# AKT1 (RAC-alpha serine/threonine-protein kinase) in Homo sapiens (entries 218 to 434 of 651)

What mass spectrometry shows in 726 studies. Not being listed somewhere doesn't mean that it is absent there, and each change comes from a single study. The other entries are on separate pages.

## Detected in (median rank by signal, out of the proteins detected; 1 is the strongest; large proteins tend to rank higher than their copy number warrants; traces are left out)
naive T cells | #2500 of 5400 (1 study)
Panc-1 cells | #2800 of 6600 (5 studies, 670 to 3600)
pericytes | #2800 of 6500 (1 study)
SK-N-SH cells (Homo sapiens with Severe acute respiratory syndrome coronavirus 2) | #2400 of 4600 (1 study)
pelvis bone marrow | #2600 of 5500 (1 study)
RCC4 cells | #2800 of 6300 (1 study)
THP-1 cells | #2700 of 6000 (10 studies, middle half 2100 to 3600)
Mono-Mac-6 cells | #2700 of 6000 (1 study)
platelets | #2100 of 3500 (3 studies, 1500 to 2300)
glioblastoma cells | #3000 of 7200 (3 studies, 1800 to 3300)
SK-MEL-2 cells | #2800 of 6600 (1 study)
NB1 cells | #3200 of 8300 (2 studies, 3100 to 3200)
mobilized peripheral blood CD34+ cells | #3200 of 8300 (1 study)
pheochromocytoma cells | #2100 of 3600 (1 study)
podocytes | #1900 of 2900 (1 study)
embryoid bodies | #3000 of 7200 (1 study)
A2780 cells | #3000 of 7300 (3 studies, 2700 to 3100)
BLM cells | #3100 of 7700 (1 study)
astrocytes | #2400 of 4800 (2 studies, 1900 to 3000)
Calu-3 cells (Homo sapiens with Severe acute respiratory syndrome coronavirus 2) | #3100 of 7400 (3 studies, 2300 to 4700)
PSN1 cells | #3400 of 8900 (1 study)
LUHMES cells | #2400 of 4700 (2 studies, 1700 to 3200)
liver spheroids | #2800 of 5900 (1 study)
HL-60 cells | #2700 of 5700 (1 study)
myotubes | #2500 of 4800 (1 study)
ovarian tumor | #3100 of 7300 (3 studies, 3000 to 4000)
lung microvascular endothelial cells | #2400 of 4600 (1 study)
OCI-AML3 cells | #2600 of 5100 (2 studies, 2200 to 2900)
peripheral blood leukemia cells | #2700 of 5700 (2 studies, 2600 to 2800)
A549 cells (Homo sapiens with Simian adenovirus Y25 with Severe acute respiratory syndrome coronavirus 2) | #2900 of 6400 (1 study)
mature monocyte-derived dendritic cells (Homo sapiens with human herpesvirus 1) | #2200 of 3800 (1 study)
CaOV3 cells | #2600 of 5000 (1 study)
HT-1080 cells | #2600 of 5000 (5 studies, 1000 to 3300)
LS180 cells | #3800 of 11000 (1 study)
iPSC-derived cardiac cells | #3000 of 6800 (1 study)
U251 cells | #2700 of 5400 (3 studies, 2400 to 3400)
hepatic stellate cells | #2900 of 6400 (1 study)
limbal epithelial stem cells | #2300 of 4100 (1 study)
urothelial tumor cells | #2200 of 3700 (1 study)
OVCAR-8 cells | #2900 of 6300 (2 studies, 2300 to 3500)
pancreatic duct-like organoids | #2600 of 5200 (2 studies, 2400 to 2900)
SK-N-SH cells (Homo sapiens with West Nile virus) | #2100 of 3200 (1 study)
HFFF2 cells (Homo sapiens with Human betaherpesvirus 5) | #3000 of 6800 (1 study)
A549 cells | #3100 of 7200 (17 studies, middle half 2400 to 3800)
AC16 cells (Homo sapiens with Severe acute respiratory syndrome coronavirus 2) | #2400 of 4400 (1 study)
KURAMOCHI cells | #2600 of 5100 (1 study)
gingival fibroblasts (Homo sapiens with Human alphaherpesvirus 1) | #2700 of 5200 (1 study)
MIA PaCa-2 cells | #2900 of 6100 (8 studies, middle half 2100 to 3300)
HAP1 cells | #3100 of 7100 (10 studies, middle half 2400 to 3900)
CD4+ CAR-T cells | #2600 of 5100 (1 study)
Capan-2 cells | #2600 of 4900 (1 study)
pluripotent stem cell-derived neurons | #2400 of 4100 (1 study)
pericytes (Homo sapiens with Human immunodeficiency virus 1 with Severe acute respiratory syndrome coronavirus 2) | #3000 of 6500 (1 study)
NCI-H2030 cells | #2800 of 5600 (2 studies, 2300 to 3300)
low-density neutrophils | #2100 of 3100 (1 study)
MM6 cells | #2900 of 5900 (1 study)
DKFZ-BT66 cells | #2800 of 5700 (1 study)
SW1990 cells | #3100 of 7000 (1 study)
frontal lobe | #2000 of 3000 (1 study)
ML-2 cells | #2900 of 5800 (1 study)
differentiated neural progenitor cells | #2900 of 5900 (1 study)
EOL-1 cells | #2900 of 5900 (1 study)
WPMY-1 cells | #2100 of 3100 (1 study)
H441 cells | #3300 of 7700 (2 studies, 2700 to 4000)
brain | #2700 of 5100 (1 study)
KGN cells | #2600 of 4600 (2 studies, 2100 to 3000)
SK-OV-3 cells | #2600 of 4900 (2 studies, 2300 to 3000)
VCaP cells | #3000 of 6300 (2 studies, 2600 to 3500)
HMy2.C1R cells | #3300 of 7700 (1 study)
cancer-associated fibroblasts | #3100 of 6700 (2 studies, 2100 to 4100)
neural stem cells | #3500 of 8400 (2 studies, 2800 to 4200)
pericytes (Homo sapiens with Severe acute respiratory syndrome coronavirus 2) | #3100 of 6500 (1 study)
pancreas | #3000 of 6200 (3 studies, 2000 to 4100)
Jurkat cells | #3200 of 7100 (10 studies, middle half 2300 to 3600)
SK-MEL-28 cells | #4000 of 11000 (1 study)
enteroids | #3000 of 6300 (1 study)
T cells | #2700 of 5100 (3 studies, 2700 to 3000)
sperm | #2700 of 5000 (5 studies, 860 to 4000)
white matter | #3200 of 6900 (1 study)
MCF10A cells | #3300 of 7300 (4 studies, 3200 to 4000)
OE33 cells | #2600 of 4600 (2 studies, 1900 to 3300)
patient-derived glioblastoma cells | #2500 of 4100 (1 study)
aortic smooth muscle cells | #2800 of 5300 (1 study)
CD34+ hematopoietic stem/progenitor cells | #3200 of 7000 (1 study)
OVSAHO cells | #2700 of 5000 (1 study)
head and neck squamous cell carcinoma tumor | #3700 of 9200 (1 study)
left ventricle | #2900 of 5600 (4 studies, 2600 to 3500)
HCT116 cells | #3200 of 6700 (17 studies, middle half 2600 to 3700)
NB4 cells | #3000 of 6000 (1 study)
LNCaP cells | #3100 of 6300 (5 studies, 2000 to 3400)
cultured adipocytes | #3000 of 6000 (1 study)
keratinocytes | #2500 of 4100 (4 studies, 2300 to 2800)
renal proximal tubular epithelial cells | #3400 of 7500 (1 study)
prefrontal cortex | #3600 of 8500 (1 study)
bladder cancer cell lines | #2700 of 4900 (1 study)
renal proximal tubular epithelial cells (Homo sapiens with BK polyomavirus) | #3400 of 7500 (1 study)
left atrium | #2900 of 5300 (1 study)
temporal cortex | #2900 of 5300 (1 study)
pancreatic islets | #3300 of 6900 (1 study)
OPM-2 cells | #3600 of 8100 (1 study)
brain microvascular endothelial cells | #2800 of 4900 (5 studies, 1600 to 3800)
KM12L4a cells | #3000 of 5600 (1 study)
NCI-H660 cells | #3900 of 9500 (1 study)
colon cancer cells | #3100 of 6100 (1 study)
teratoma | #2300 of 3400 (1 study)
MKL-1 cells (Homo sapiens with Merkel cell polyomavirus) | #2500 of 3900 (1 study)
pelvis | #2900 of 5400 (1 study)
liver | #2800 of 5000 (10 studies, middle half 2300 to 3500)
cervical squamous cell carcinoma cells | #3200 of 6300 (1 study)
GAMG cells | #3300 of 7000 (2 studies, 2600 to 4100)
right atrium | #2900 of 5200 (2 studies, 2700 to 3100)
colorectal tumor | #4000 of 10000 (1 study)
organotypic epidermis | #3300 of 6700 (1 study)
iPSC-derived cardiomyocytes | #3200 of 6500 (3 studies, 3200 to 4500)
MDA-MB-468 cells | #3800 of 8800 (2 studies, 2600 to 4900)
SK-HEP-1 cells | #2400 of 3600 (1 study)
A549 cells (Homo sapiens with Influenza A virus) | #3400 of 7100 (4 studies, 1300 to 4900)
OCI-AML2 cells | #3100 of 6100 (1 study)
skin | #2800 of 4700 (4 studies, 1800 to 3500)
skin-derived mast cells | #2600 of 4100 (1 study)
RPE1 cells | #2900 of 5100 (2 studies)
OV81.2 cells | #3400 of 7200 (1 study)
endometrium | #2500 of 4000 (1 study)
telencephalic organoids | #3100 of 5900 (1 study)
KG-1a cells | #3100 of 6000 (1 study)
occipital cortex | #2500 of 3800 (1 study)
A375 cells | #3200 of 6100 (7 studies, 2300 to 3900)
Caco-2 cells (Homo sapiens with Severe acute respiratory syndrome coronavirus 2) | #3000 of 5200 (1 study)
HEK293 cells | #3400 of 7100 (23 studies, middle half 2600 to 4300)
RS4;11 cells | #3100 of 5800 (1 study)
SNU-423 cells | #3300 of 6600 (1 study)
SK-MEL-239 cells | #2800 of 4700 (1 study)
cancer cell lines | #3400 of 6900 (2 studies, 2200 to 4600)
A431/CCKBR cells | #2400 of 3500 (1 study)
Kasumi-1 cells | #2900 of 5000 (2 studies, 2500 to 3300)
retinal pigment epithelium | #3500 of 7100 (1 study)
cholangiocytes | #3600 of 7500 (1 study)
AGS cells | #3300 of 6500 (2 studies, 3000 to 3600)
cardiac organoids | #3300 of 6600 (1 study)
OCI-Ly1 cells | #3700 of 7900 (1 study)
kidney tubulointerstitium | #3400 of 6800 (1 study)
hippocampus | #2700 of 4200 (1 study)
D283 Med cells | #4100 of 9600 (1 study)
HT-29 cells | #3800 of 8300 (4 studies, 3400 to 4300)
MEG-01 cells | #3500 of 7300 (2 studies, 3000 to 4100)
RPTEC/TERT1 cells | #2600 of 4000 (1 study)
K562 cells | #3600 of 7500 (11 studies, middle half 3200 to 3900)
astrocytes (Homo sapiens with Severe acute respiratory syndrome coronavirus 2) | #3100 of 5600 (1 study)
HCC1937 cells | #2700 of 4100 (1 study)
HMC3 cells | #3800 of 8100 (2 studies, 2800 to 4800)
AML blasts | #3000 of 5000 (1 study)
embryonic stem cells | #4000 of 9000 (3 studies, 3900 to 4100)
MDA-MB-415 cells | #2700 of 4000 (1 study)
pancreatic neuroendocrine neoplasm | #3500 of 7000 (1 study)
A-498 cells | #3700 of 7400 (1 study)
cultured cancer cells | #3900 of 8300 (1 study)
AML cells | #3300 of 5800 (4 studies, 2700 to 4300)
lung tumor | #3300 of 5900 (2 studies, 2900 to 3700)
N/TERT keratinocytes | #2900 of 4700 (1 study)
DLD-1 cells | #4100 of 9300 (2 studies, 4100 to 4200)
NBL-S cells | #2700 of 3900 (1 study)
primary hepatocytes | #3200 of 5400 (2 studies, 3100 to 3300)
HEK293 Flp-In cells | #4000 of 8400 (1 study)
granulosa cells | #3300 of 5700 (1 study)
HFFF-TERT fibroblasts (Homo sapiens with Human betaherpesvirus 5) | #3600 of 7000 (2 studies, 3000 to 4300)
hepatocytes | #2900 of 4500 (5 studies, 2300 to 3500)
cultured breast cell line | #3600 of 6900 (1 study)
DU145 cells | #3400 of 6200 (2 studies, 2800 to 4000)
microglia | #3700 of 7200 (1 study)
AsPC-1 cells | #3600 of 6700 (1 study)
HaCaT cells | #4000 of 8400 (3 studies, 2900 to 4600)
colorectal cancer organoids | #3500 of 6300 (2 studies, 3000 to 4000)
IMR-90 cells | #3800 of 7500 (1 study)
PC-3 cells | #3600 of 6600 (6 studies, 2600 to 4400)
U-937 cells | #3600 of 6500 (2 studies, 3300 to 3900)
interventricular septum | #3300 of 5400 (1 study)
iPSC-derived retinal pigment epithelium | #3900 of 7600 (1 study)
SK-N-BE(2) cells | #3600 of 6600 (2 studies, 3400 to 3800)
heart | #2900 of 4200 (1 study)
SIG-M5 cells | #3400 of 5800 (1 study)
SW1463 cells | #4100 of 8600 (1 study)
astrocytes (Homo sapiens with Human immunodeficiency virus 1 with Severe acute respiratory syndrome coronavirus 2) | #3300 of 5600 (1 study)
MOLM-13 cells | #3900 of 7600 (2 studies, 3600 to 4200)
substantia nigra | #3300 of 5200 (1 study)
HEK293T cells | #3800 of 7200 (16 studies, middle half 3100 to 4300)
stem cell-derived islets | #3100 of 4700 (1 study)
NALM-6 cells | #4100 of 8100 (1 study)
COR-L24 cells | #4200 of 8500 (1 study)
kidney organoids | #2900 of 4200 (1 study)
jejunal enteroids | #3700 of 6700 (1 study)
SKOV3-IP1 cells | #3600 of 6300 (1 study)
intestinal epithelial cell monolayers | #3400 of 5500 (1 study)
SD-1 cells | #3400 of 5700 (1 study)
kidney | #3100 of 4500 (1 study)
Ewing sarcoma xenograft tumors (Homo sapiens with Mus musculus) | #3400 of 5600 (1 study)
JeKo-1 cells | #3400 of 5500 (1 study)
exocrine pancreas | #3800 of 6700 (1 study)
gastric cancer cell lines | #4000 of 7500 (1 study)
neural progenitor cells | #3900 of 7300 (3 studies, 2600 to 4900)
Flp-In 293 cells | #4000 of 7700 (1 study)
PLB-985 cells | #3500 of 5900 (1 study)
ES-2 cells | #3200 of 4800 (1 study)
bronchoalveolar lavage fluid | #3200 of 4600 (1 study)
KBM-7 cells | #4100 of 7500 (1 study)
143B cells | #3200 of 4500 (1 study)
KG-1 cells | #3600 of 6000 (1 study)
SK-N-BE(2) cells (Homo sapiens with Human alphaherpesvirus 3) | #3500 of 5600 (1 study)
induced pluripotent stem cells | #4200 of 7800 (6 studies, 2700 to 4600)
T-ALL cells | #4100 of 7500 (1 study)
intestinal organoid monolayers (Homo sapiens with microbial community) | #3800 of 6300 (1 study)
1321N1 cells | #5000 of 11000 (1 study)
LP-1 cells | #4300 of 8100 (1 study)
U2OS cells | #3900 of 6700 (8 studies, middle half 3000 to 4300)
SUM159PT cells | #3600 of 5600 (3 studies, 3000 to 3600)
SET-2 cells | #3700 of 5900 (1 study)
A549 cells (Homo sapiens with Influenza B virus) | #3500 of 5300 (1 study)
patient-derived tumoroids | #4000 of 6600 (1 study)